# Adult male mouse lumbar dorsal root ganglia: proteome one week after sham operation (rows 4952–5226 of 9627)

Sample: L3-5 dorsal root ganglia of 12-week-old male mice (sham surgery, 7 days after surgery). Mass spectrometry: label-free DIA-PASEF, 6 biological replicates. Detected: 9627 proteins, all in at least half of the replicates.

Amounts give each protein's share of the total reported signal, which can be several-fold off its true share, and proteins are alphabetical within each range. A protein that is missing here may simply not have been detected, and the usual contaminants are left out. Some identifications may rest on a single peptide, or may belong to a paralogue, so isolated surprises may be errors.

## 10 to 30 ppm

| gene name | protein name |
| --- | --- |
| Abcc5 | ATP-binding cassette sub-family C member 5 |
| Adam11 | Disintegrin and metalloproteinase domain-containing protein 11 |
| Afg1l | AFG1-like ATPase |
| Agpat5 | 1-acyl-sn-glycerol-3-phosphate acyltransferase epsilon |
| Agt | Angiotensinogen |
| Akap10 | A-kinase anchor protein 10, mitochondrial |
| Anapc1 | Anaphase-promoting complex subunit 1 |
| Anapc5 | Anaphase-promoting complex subunit 5 |
| Ang | Angiogenin |
| Ankrd13d | Ankyrin repeat domain-containing protein 13D |
| Ano1/Ano2 | Anoctamin-1 |
| Ap4b1 | AP-4 complex subunit beta-1 |
| Arhgap12 | Rho GTPase-activating protein 12 |
| Atg16l1 | Autophagy-related protein 16-1 |
| Atg2b | Autophagy-related protein 2 homolog B |
| Atg5 | Autophagy protein 5 |
| Atg9a | Autophagy-related protein 9A |
| Atp13a3 | Polyamine-transporting ATPase 13A3 |
| Atpaf1 | ATP synthase mitochondrial F1 complex assembly factor 1 |
| Atxn7l3b | Ataxin-7-like protein 3B |
| Baiap2 | BAR/IMD domain-containing adapter protein 2 |
| Bet1 | BET1 homolog |
| Bnip3l | BCL2/adenovirus E1B 19 kDa protein-interacting protein 3-like |
| Ca14 | Carbonic anhydrase 14 |
| Cacfd1 | Calcium channel flower homolog |
| Carmil3 | Capping protein, Arp2/3 and myosin-I linker protein 3 |
| Ccdc136 | Coiled-coil domain-containing protein 136 |
| Cd38 | ADP-ribosyl cyclase/cyclic ADP-ribose hydrolase 1 |
| Cd99 | CD99 antigen |
| Cdh5 | Cadherin-5 |
| Cdkn2d | Cyclin-dependent kinase 4 inhibitor D |
| Cemip2 | Cell surface hyaluronidase |
| Cfdp1 | Craniofacial development protein 1 |
| Chmp7 | Charged multivesicular body protein 7 |
| Chn1 | N-chimaerin |
| Cit | Citron Rho-interacting kinase |
| Ckmt2 | Creatine kinase S-type, mitochondrial |
| Clcc1 | Chloride channel CLIC-like protein 1 |
| Clec10a | C-type lectin domain family 10 member A |
| Clip4 | CAP-Gly domain-containing linker protein 4 |
| Cln8 | Protein CLN8 |
| Clspn | Claspin |
| Cnot9 | CCR4-NOT transcription complex subunit 9 |
| Col26a1 | Collagen alpha-1(XXVI) chain |
| Commd5 | COMM domain-containing protein 5 |
| Coq6 | Ubiquinone biosynthesis monooxygenase COQ6, mitochondrial |
| Cox7a1 | Cytochrome c oxidase subunit 7A1, mitochondrial |
| Crabp2 | Cellular retinoic acid-binding protein 2 |
| Ctr9 | RNA polymerase-associated protein CTR9 homolog |
| Cul7 | Cullin-7 |
| Custos | Protein CUSTOS |
| Cyb5d2 | Neuferricin |
| Cyp4x1 | Cytochrome P450 4X1 |
| Dars2 | Aspartate--tRNA ligase, mitochondrial |
| Dbndd2 | Dysbindin domain-containing protein 2 |
| Dcaf5 | DDB1- and CUL4-associated factor 5 |
| Dcaf6 | DDB1- and CUL4-associated factor 6 |
| Dclre1a | DNA cross-link repair 1A protein |
| Dda1 | DET1- and DDB1-associated protein 1 |
| Ddx18 | ATP-dependent RNA helicase DDX18 |
| Ddx27 | Probable ATP-dependent RNA helicase DDX27 |
| Derl1 | Derlin-1 |
| Diaph1 | Protein diaphanous homolog 1 |
| Diaph2 | Protein diaphanous homolog 2 |
| Dicer1 | Endoribonuclease Dicer |
| Dipk1b | Divergent protein kinase domain 1B |
| Dnttip2 | Deoxynucleotidyltransferase terminal-interacting protein 2 |
| Ednrb | Endothelin receptor type B |
| Efr3b | Protein EFR3 homolog B |
| Eif4e2 | Eukaryotic translation initiation factor 4E type 2 |
| Elovl1 | Very long chain fatty acid elongase 1 |
| Elp5 | Elongator complex protein 5 |
| Ephb3 | Ephrin type-B receptor 3 |
| Ephb4 | Ephrin type-B receptor 4 |
| Evl | Ena/VASP-like protein |
| Fam120b | Constitutive coactivator of peroxisome proliferator-activated receptor gamma |
| Fam136a | Protein FAM136A |
| Fam219a | Protein FAM219A |
| Farp2 | FERM, ARHGEF and pleckstrin domain-containing protein 2 |
| Fbxl20 | F-box/LRR-repeat protein 20 |
| Fcgr2 | Low affinity immunoglobulin gamma Fc region receptor II |
| Fdx2 | Ferredoxin-2, mitochondrial |
| Fermt3 | Fermitin family homolog 3 |
| Fez1 | Fasciculation and elongation protein zeta-1 |
| Fmnl3 | Formin-like protein 3 |
| Frmd3 | FERM domain-containing protein 3 |
| Fyttd1 | UAP56-interacting factor |
| Galnt5 | Polypeptide N-acetylgalactosaminyltransferase 5 |
| Gas2l1 | GAS2-like protein 1 |
| Gatad2b | Transcriptional repressor p66-beta |
| Gcnt2 | N-acetyllactosaminide beta-1,6-N-acetylglucosaminyl-transferase |
| Ggact | Gamma-glutamylaminecyclotransferase |
| Ggps1 | Geranylgeranyl pyrophosphate synthase |
| Gid8 | Glucose-induced degradation protein 8 homolog |
| Gla | Alpha-galactosidase A |
| Gnpnat1 | Glucosamine 6-phosphate N-acetyltransferase |
| Gprasp2 | G-protein coupled receptor-associated sorting protein 2 |
| Gpsm1 | G-protein-signaling modulator 1 |
| Gpsm2 | G-protein-signaling modulator 2 |
| Grid1 | Glutamate receptor ionotropic, delta-1 |
| Grid2 | Glutamate receptor ionotropic, delta-2 |
| Gsdme | Gasdermin-E |
| Gspt2 | Eukaryotic peptide chain release factor GTP-binding subunit ERF3B |
| Gtf2f2 | General transcription factor IIF subunit 2 |
| Hace1 | E3 ubiquitin-protein ligase HACE1 |
| Haghl | Hydroxyacylglutathione hydrolase-like protein |
| Herc2 | E3 ubiquitin-protein ligase HERC2 |
| Hexim1 | Protein HEXIM1 |
| Hmgcr | 3-hydroxy-3-methylglutaryl-coenzyme A reductase |
| Hmox1 | Heme oxygenase 1 |
| Htra1 | Serine protease HTRA1 |
| Hycc1 | Hyccin |
| Igfbp6 | Insulin-like growth factor-binding protein 6 |
| Ighv1-62-3/Ighv1-72 | Ig heavy chain V region 1-62-3 |
| Iigp1 | Interferon-inducible GTPase 1 |
| Ikbke/Tbk1 | Inhibitor of nuclear factor kappa-B kinase subunit epsilon |
| Il16 | Pro-interleukin-16 |
| Inpp5b | Type II inositol 1,4,5-trisphosphate 5-phosphatase |
| Inpp5j | Phosphatidylinositol 4,5-bisphosphate 5-phosphatase A |
| Inpp5k | Inositol polyphosphate 5-phosphatase K |
| Ireb2 | Iron-responsive element-binding protein 2 |
| Iws1 | Protein IWS1 homolog |
| Jchain | Immunoglobulin J chain |
| Kcnab1 | Voltage-gated potassium channel subunit beta-1 |
| Kctd16 | BTB/POZ domain-containing protein KCTD16 |
| Kif16b | Kinesin-like protein KIF16B |
| Kpna2 | Importin subunit alpha-1 |
| Ltbp1 | Latent-transforming growth factor beta-binding protein 1 |
| Lyrm7 | Complex III assembly factor LYRM7 |
| Maco1 | Macoilin |
| Mad2l1bp | MAD2L1-binding protein |
| Magee1 | Melanoma-associated antigen E1 |
| Map3k20 | Mitogen-activated protein kinase kinase kinase 20 |
| Mark4 | MAP/microtubule affinity-regulating kinase 4 |
| Marveld1 | MARVEL domain-containing protein 1 |
| Mbd2 | Methyl-CpG-binding domain protein 2 |
| Mcat | Malonyl-CoA-acyl carrier protein transacylase, mitochondrial |
| Mdk | Midkine |
| Mfap1a/Mfap1b | Microfibrillar-associated protein 1A |
| Mga | MAX gene-associated protein |
| Mios | GATOR2 complex protein MIOS |
| Mkrn2 | E3 ubiquitin-protein ligase makorin-2 |
| Morc3 | MORC family CW-type zinc finger protein 3 |
| Mov10 | Putative helicase MOV-10 |
| Mpzl1 | Myelin protein zero-like protein 1 |
| Mrpl1 | Large ribosomal subunit protein uL1m |
| Mrpl28 | Large ribosomal subunit protein bL28m |
| Mrpl42 | Large ribosomal subunit protein mL42 |
| Mrpl54 | Large ribosomal subunit protein mL54 |
| Mrps10 | Small ribosomal subunit protein uS10m |
| Mrps18a | Large ribosomal subunit protein mL66 |
| Msh6 | DNA mismatch repair protein Msh6 |
| mt-Nd2 | NADH-ubiquinone oxidoreductase chain 2 |
| Mtres1 | Mitochondrial transcription rescue factor 1 |
| Mup2 | Major urinary protein 2 |
| Mxra7 | Matrix-remodeling-associated protein 7 |
| Myo7a | Unconventional myosin-VIIa |
| Nat10 | RNA cytidine acetyltransferase |
| Nbea | Neurobeachin |
| Ndst3/Ndst4 | Bifunctional heparan sulfate N-deacetylase/N-sulfotransferase 3 |
| Ndst4 | Bifunctional heparan sulfate N-deacetylase/N-sulfotransferase 4 |
| Ndufaf5 | Arginine-hydroxylase NDUFAF5, mitochondrial |
| Ndufaf7 | Protein arginine methyltransferase NDUFAF7, mitochondrial |
| Nfib | Nuclear factor 1 B-type |
| Nfkb1 | Nuclear factor NF-kappa-B p105 subunit |
| Nmt2 | Glycylpeptide N-tetradecanoyltransferase 2 |
| Nop10 | H/ACA ribonucleoprotein complex subunit 3 |
| Nop16 | Nucleolar protein 16 |
| Nudt16/Nudt16l1 | U8 snoRNA-decapping enzyme |
| Nynrin | Protein NYNRIN |
| Opa3 | Optic atrophy 3 protein homolog |
| Otud7a/Otud7b | OTU domain-containing protein 7A |
| P2rx4 | P2X purinoceptor 4 |
| Paat | ATPase PAAT |
| Pak3 | Serine/threonine-protein kinase PAK 3 |
| Pard3 | Partitioning defective 3 homolog |
| Pelp1 | Proline-, glutamic acid- and leucine-rich protein 1 |
| Pex1 | Peroxisomal ATPase PEX1 |
| Pex16 | Peroxisomal membrane protein PEX16 |
| Pgghg | Protein-glucosylgalactosylhydroxylysine glucosidase |
| Phka1 | Phosphorylase b kinase regulatory subunit alpha, skeletal muscle isoform |
| Piezo2 | Piezo-type mechanosensitive ion channel component 2 |
| Pigu | GPI-anchor transamidase component PIGU |
| Pld2 | Phospholipase D2 |
| Plod1 | Procollagen-lysine,2-oxoglutarate 5-dioxygenase 1 |
| Pofut2 | GDP-fucose protein O-fucosyltransferase 2 |
| Porcn | Protein-serine O-palmitoleoyltransferase porcupine |
| Ppat | Amidophosphoribosyltransferase |
| Ppcs | Phosphopantothenate--cysteine ligase |
| Ppic | Peptidyl-prolyl cis-trans isomerase C |
| Prkab1 | 5'-AMP-activated protein kinase subunit beta-1 |
| Prkci | Protein kinase C iota type |
| Prpf38a | Pre-mRNA-splicing factor 38A |
| Psmg1 | Proteasome assembly chaperone 1 |
| Pter | N-acetyltaurine hydrolase |
| Ptp4a2 | Protein tyrosine phosphatase type IVA 2 |
| Ptpn12 | Tyrosine-protein phosphatase non-receptor type 12 |
| Ptprf | Receptor-type tyrosine-protein phosphatase F |
| Pum2 | Pumilio homolog 2 |
| Pyroxd1 | Pyridine nucleotide-disulfide oxidoreductase domain-containing protein 1 |
| Rab33a | Ras-related protein Rab-33A |
| Rab39a | Ras-related protein Rab-39A |
| Rac2 | Ras-related C3 botulinum toxin substrate 2 |
| Ralbp1 | RalA-binding protein 1 |
| Rcsd1 | CapZ-interacting protein |
| Retreg3 | Reticulophagy regulator 3 |
| Rhbdf2 | Inactive rhomboid protein 2 |
| Rhobtb3 | Rho-related BTB domain-containing protein 3 |
| Ring1/Rnf2 | E3 ubiquitin-protein ligase RING1 |
| Rmc1 | Regulator of MON1-CCZ1 complex |
| Rmdn2 | Regulator of microtubule dynamics protein 2 |
| Rnf41 | E3 ubiquitin-protein ligase NRDP1 |
| Scly | Selenocysteine lyase |
| Scn9a | Sodium channel protein type 9 subunit alpha |
| Sco1 | Protein SCO1 homolog, mitochondrial |
| Sesn3 | Sestrin-3 |
| Sgsm1 | Small G protein signaling modulator 1 |
| Shc1 | SHC-transforming protein 1 |
| Siglec1 | Sialoadhesin |
| Slc12a7 | Solute carrier family 12 member 7 |
| Slc22a18 |  |
| Slc25a14 | Brain mitochondrial carrier protein 1 |
| Slc25a32 | Solute carrier family 25 member 32 |
| Slc33a1 | Acetyl-coenzyme A transporter 1 |
| Slc35a3 | UDP-N-acetylglucosamine transporter |
| Slc38a2 | Sodium-coupled neutral amino acid symporter 2 |
| Slc41a3 | Solute carrier family 41 member 3 |
| Slc43a3 | Equilibrative nucleobase transporter 1 |
| Snupn | Snurportin-1 |
| Snx15 | Sorting nexin-15 |
| Spag7 | Sperm-associated antigen 7 |
| Spata13 | Spermatogenesis-associated protein 13 |
| Specc1 | Cytospin-B |
| Ssbp2 | Single-stranded DNA-binding protein 2 |
| Stra6 | Receptor for retinol uptake STRA6 |
| Stx16 | Syntaxin-16 |
| Sumf2 | Inactive C-alpha-formylglycine-generating enzyme 2 |
| Syap1 | Synapse-associated protein 1 |
| Sympk | Symplekin |
| Tanc1 | Protein TANC1 |
| Tex10 | Testis-expressed protein 10 |
| Tgfbrap1 | Transforming growth factor-beta receptor-associated protein 1 |
| Tgs1 | Trimethylguanosine synthase |
| Thbs4 | Thrombospondin-4 |
| Timm22 | Mitochondrial import inner membrane translocase subunit Tim22 |
| Tmcc3 | Transmembrane and coiled-coil domain protein 3 |
| Tmed8 | Protein TMED8 |
| Tmem104 | Transmembrane protein 104 |
| Tmem131 | Transmembrane protein 131 |
| Tmtc1 | Protein O-mannosyl-transferase TMTC1 |
| Tor2a |  |
| Tpmt | Thiopurine S-methyltransferase |
| Tram1 | Translocating chain-associated membrane protein 1 |
| Trappc13 | Trafficking protein particle complex subunit 13 |
| Trex1 | Three-prime repair exonuclease 1 |
| Trp53i11 | Tumor protein p53-inducible protein 11 |
| Tspan7 | Tetraspanin-7 |
| Ttbk2 | Tau-tubulin kinase 2 |
| Tubg1/Tubg2 | Tubulin gamma-1 chain |
| Ubac1 | Ubiquitin-associated domain-containing protein 1 |
| Ube2f | NEDD8-conjugating enzyme UBE2F |
| Ubr1 | E3 ubiquitin-protein ligase UBR1 |
| Unc119b | Protein unc-119 homolog B |
| Urm1 | Ubiquitin-related modifier 1 |
| Vrk1 | Serine/threonine-protein kinase VRK1 |
| Wdr18 | WD repeat-containing protein 18 |
| Wdr43 | WD repeat-containing protein 43 |
| Wipi1 | WD repeat domain phosphoinositide-interacting protein 1 |
| Wwox | WW domain-containing oxidoreductase |
| Wwp1 | NEDD4-like E3 ubiquitin-protein ligase WWP1 |
| Yif1b | Protein YIF1B |
| Zc3hav1 | Zinc finger CCCH-type antiviral protein 1 |
| Zfp36l2 | mRNA decay activator protein ZFP36L2 |
| Zfyve26 | Zinc finger FYVE domain-containing protein 26 |
| Zfyve27 | Protrudin |